== TBCD – tubulin folding cofactor D, Equus caballus ==

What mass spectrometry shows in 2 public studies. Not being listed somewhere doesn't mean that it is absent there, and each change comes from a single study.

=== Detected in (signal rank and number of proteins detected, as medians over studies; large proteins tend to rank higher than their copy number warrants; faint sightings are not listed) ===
• right atrium — rank 2400 of 4800 (1 study)
• left ventricle — rank 2500 of 4500 (1 study)
• left atrium — rank 2200 of 3500 (2 studies, 1700 to 2700)
• right ventricle — rank 2500 of 4600 (1 study)